**Uncharacterized protein (LOC100806808) in Glycine max**

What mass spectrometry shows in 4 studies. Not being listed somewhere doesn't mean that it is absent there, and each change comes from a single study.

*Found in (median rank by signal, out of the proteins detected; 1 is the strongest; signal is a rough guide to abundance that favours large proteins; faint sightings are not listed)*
- tempeh (microbial community with Glycine max)	rank 86 of 1100 (1 study)
- tofu	rank 510 of 1300 (1 study)
- seed	rank 950 of 3500 (1 study)
- alternative protein food	rank 1700 of 4300 (1 study)

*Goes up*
- 50 mM CaCl2 vs water, in radicles of germinating soybean seeds: 7.5-fold (n=3)